== TCN2 Transcobalamin-2 in Bos taurus ==

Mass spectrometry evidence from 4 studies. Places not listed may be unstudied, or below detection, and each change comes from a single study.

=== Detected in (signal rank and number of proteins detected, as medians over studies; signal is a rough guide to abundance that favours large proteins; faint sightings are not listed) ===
- milk: rank 250 of 400 (1 study)
- sperm: rank 610 of 1700 (1 study)
- Brie cheese (microbial community with Bos taurus): rank 660 of 1400 (1 study)
- kidney: rank 2600 of 5200 (1 study)
- anterior pituitary: rank 2300 of 3800 (1 study)

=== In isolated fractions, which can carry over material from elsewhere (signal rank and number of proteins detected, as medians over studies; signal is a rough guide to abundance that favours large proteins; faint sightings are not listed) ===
- seminal plasma, extracellular vesicles: rank 210 of 1800 (1 study)